Homo sapiens STK35 – Serine/threonine-protein kinase 35

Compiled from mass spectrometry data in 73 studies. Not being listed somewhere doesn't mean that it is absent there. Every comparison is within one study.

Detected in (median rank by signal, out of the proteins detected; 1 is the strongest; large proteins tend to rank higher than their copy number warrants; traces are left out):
• LS1034 cells: rank 1400 of 7900 (1 study)
• dental pulp stem cells: rank 1400 of 4400 (1 study)
• VL-17A cells: rank 3100 of 6100 (1 study)
• HT-29 cells: rank 3900 of 9400 (2 studies, 1200 to 6700)
• melanoma cells: rank 3700 of 7400 (1 study)
• prostate cancer cells: rank 4600 of 9600 (1 study)
• fibroblasts (Homo sapiens with Human betaherpesvirus 5): rank 3900 of 6900 (1 study)
• HepG2 cells: rank 4400 of 8200 (7 studies, 3000 to 6000)
• Flp-In T-REx 293 cells: rank 4400 of 8300 (1 study)
• trophectoderm-like cells: rank 4700 of 8600 (1 study)
• SUM159PT cells: rank 4100 of 6400 (1 study)
• MCF-7 cells: rank 4200 of 6600 (2 studies, 3700 to 4600)
• CD4+ T cells: rank 4500 of 7700 (1 study)
• pluripotent stem cells: rank 3900 of 5600 (1 study)
• MD55A3 cells: rank 4600 of 7700 (1 study)
• HT-1080 cells: rank 4800 of 8200 (1 study)
• MDA-MB-468 cells: rank 5500 of 11000 (1 study)
• embryonic stem cells: rank 5100 of 9000 (1 study)
• HEK293 cells: rank 4900 of 8200 (4 studies, 3200 to 7200)
• induced pluripotent stem cells: rank 5100 of 8700 (4 studies, 3600 to 6300)
• MIA PaCa-2 cells: rank 5200 of 8600 (1 study)
• hESC-derived organoids: rank 4700 of 7200 (1 study)
• Huh7 cells: rank 5600 of 9800 (3 studies, 5500 to 6600)
• SW1463 cells: rank 5300 of 8600 (1 study)
• mobilized peripheral blood CD34+ cells: rank 5300 of 8300 (1 study)
• SK-MEL-28 cells: rank 6000 of 11000 (1 study)
• Jurkat cells: rank 5100 of 7700 (1 study)
• HCT116 cells: rank 5300 of 8300 (4 studies, 4600 to 6000)
• D283 Med cells: rank 5800 of 9600 (1 study)
• HEK293T cells: rank 5300 of 7700 (4 studies, 4200 to 6300)
• KYSE-270 cells: rank 5600 of 8300 (1 study)
• foreskin fibroblasts: rank 5900 of 9000 (1 study)
• MDA-MB-231 cells: rank 6300 of 9500 (2 studies, 6100 to 6500)
• embryoid bodies: rank 6400 of 9500 (1 study)
• iPSC-derived cardiomyocytes: rank 6900 of 11000 (1 study)
• 1321N1 cells: rank 7300 of 11000 (1 study)
• LS180 cells: rank 7500 of 11000 (1 study)

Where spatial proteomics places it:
• nucleus: NCI-H1568 cells, NCI-H1975 cells, NCI-H2009 cells, NCI-H727 cells, Flp-In 293 cells
• nucleosol: HCC827 cells, NCI-H322 cells

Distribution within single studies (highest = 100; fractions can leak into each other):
• pleura cancer cell lines 100, thyroid cancer cells 87, upper aerodigestive tract cancer cell lines 51, liver cancer cell lines 51, down to esophagus cancer cell lines 31
• fractions of neural stem cells: nucleus 100, whole 45, cytosol 27

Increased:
• iPSC 201B7 vs parental dermal fibroblasts, in human induced pluripotent stem cells 201B7 vs human dermal fibroblasts HDF1388 in culture: 2.6-fold (n=3)
• day 7 of differentiation vs day 0 iPSCs, in human Ff-I01 iPSCs differentiated into hepatocyte-like cells in 2D culture: 1.9-fold (n=3)
• day 9 of differentiation vs day 0 iPSCs, in human Ff-I01 iPSCs differentiated into hepatocyte-like cells in 2D culture: 1.6-fold (n=3)
• day 11 of differentiation vs day 0 iPSCs, in human Ff-I01 iPSCs differentiated into hepatocyte-like cells in 2D culture: 1.6-fold (n=3)
• co-culture with neural progenitor cells vs spheroids alone, in human MCF-7 breast cancer cells FACS-sorted from 3D spheroids: 1.4-fold (n=4)
• 5 uM brequinar (24 h) vs DMSO, in human PaTu-8988T pancreatic cancer cells: 1.4-fold (n=3)
• rosiglitazone vs DMSO (8 days), in in vitro differentiated human SGBS adipocytes: 1.9-fold (n=3)
• 10 µM TBBPS vs DMSO (8 days), in in vitro differentiated human SGBS adipocytes: 2.2-fold (n=4)
• H2O2 (60 min) vs untreated, in chromatin fraction of human U2OS cells: 2-fold (n=4)

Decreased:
• gefitinib-resistant HCC827/GR vs parental HCC827, in human HCC827 lung adenocarcinoma cells: quantified only in HCC827 parental (n=3)
• auxin-induced UPF1 depletion (24 h) vs DMSO, in human HCT116 cells with auxin-inducible degron-tagged UPF1: 1.5-fold (n=4)
• BI03058451 (1 µM, 24 h) vs DMSO, in human HEK293 cells: 1.5-fold (n=3)
• cycloheximide (100 µg/ml, 24 h) vs DMSO, in human HEK293 cells: 1.3-fold (n=3)
• COX6B1 knockout vs wild type, in human HEK293 cells: 1.7-fold (n=3)
• PHD2 and GSTP1 double knockout vs control, in human HT29 colorectal cancer cells: 1.6-fold (n=3)
• Inflachromene (5 days) vs untreated, in proliferative early-passage human IMR90 lung fibroblasts: quantified only in untreated (n=3)
• DMAG-17 (3 days) vs untreated, in proliferative early-passage human IMR90 lung fibroblasts: quantified only in untreated (n=3)
• Ngn2-induced neurons (18 days) vs hiPSCs, in human hiPSC-derived Ngn2-induced neurons vs human hiPSCs: 2.5-fold (n=2)
• day 4 vs day 0 of neuronal differentiation, in H9 human embryonic stem cells differentiating into induced neurons by NGN2 induction: 1.7-fold (n=2)
• day 6 vs day 0 of neuronal differentiation, in H9 human embryonic stem cells differentiating into induced neurons by NGN2 induction: 2-fold (n=2)
• day 8 vs day 0 of neuronal differentiation, in H9 human embryonic stem cells differentiating into induced neurons by NGN2 induction: 2.1-fold (n=2)
• day 10 vs day 0 of neuronal differentiation, in H9 human embryonic stem cells differentiating into induced neurons by NGN2 induction: 2.2-fold (n=2)
• day 12 vs day 0 of neuronal differentiation, in H9 human embryonic stem cells differentiating into induced neurons by NGN2 induction: 2.4-fold (n=2)
• day 7 of neuronal induction vs undifferentiated iPSCs, in human iPSC-derived cells carrying doxycycline-inducible NGN2, cultured feeder-free: 1.8-fold (n=3)
• day 14 of neuronal induction vs undifferentiated iPSCs, in human iPSC-derived cells carrying doxycycline-inducible NGN2, cultured feeder-free: 1.7-fold (n=3)
• iPSC-derived endothelial cells (day 21) vs undifferentiated iPSCs, in human iPSC-derived endothelial cells vs human induced pluripotent stem cells: 6.3-fold (n=3)
• day 3 of neuronal differentiation vs undifferentiated iPSCs, in human KOLF2.1J iPSCs differentiated into neurons in culture: 1.6-fold (n=5)
• day 7 of neuronal differentiation vs undifferentiated iPSCs, in human KOLF2.1J iPSCs differentiated into neurons in culture: 2.6-fold (n=5)
• day 14 of neuronal differentiation vs undifferentiated iPSCs, in human KOLF2.1J iPSCs differentiated into neurons in culture: quantified only in day 0 (n=5)
• doxycycline-induced CDS2 knockout vs DMSO vehicle, in human MP41 uveal melanoma cells expressing Cas9 with a doxycycline-inducible CDS2 sgRNA: 1.3-fold (n=3)
• PRLX-93936 (500 nM, 10 h) vs DMSO, in human PANC-1 pancreatic cancer cells: 1.7-fold (n=3)
• RMC-7977 (168 h) vs DMSO, in human PANC-1 pancreatic cancer cells: 2.3-fold (n=3)

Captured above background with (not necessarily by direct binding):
• XO44 probe pull-down vs no-probe control, in XO44 probe pull-downs from human HEK293T cells: quantified only in Probe only (n=2)
• XO44 probe vs no probe, in XO44 kinase-probe pull-downs from human HEK293T cells: quantified only in probe only (n=2)
• nucleosome pull-down vs empty beads, in streptavidin-bead pull-downs from human HEK293T cell lysate: quantified only in nucleosome (n=3)
• chromatosome (unmodified H1.2) pull-down vs empty beads, in streptavidin-bead pull-downs from human HEK293T cell lysate: quantified only in chromatosome unmodified (n=3)
• XO44 probe vs no-probe vehicle, in XO44 probe pull-downs from human MV4-11 cells: quantified only in Probe only (n=2)
• XO44 probe vs DMSO without probe, in streptavidin pull-downs from human RPE1 cells: quantified only in RPE1 XO44 (n=2)

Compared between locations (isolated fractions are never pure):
• foreskin fibroblasts vs HS980 embryonic stem cells, in Homo sapiens: 1.5-fold lower (n=3)
• nucleus vs cytosol, in human neural stem cells: 3.1-fold higher (n=4)

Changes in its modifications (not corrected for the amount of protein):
• S147 phosphorylation (Q8TDR2): vvDD-IL2 vaccinia virus infection vs mock, in human PANC-1 pancreatic carcinoma cells: 1.4-fold lower (n=4)
• S147 phosphorylation (Q8TDR2): 8 days vs 0 min of differentiation, in human pluripotent stem cells differentiating into cerebral organoids: 1.7-fold lower (n=4)
• S497 phosphorylation (Q8TDR2): brigatinib (2.5 µM, 24 h) vs untreated, in human OVCAR-8 ovarian cancer cells: 1.8-fold lower (n=3)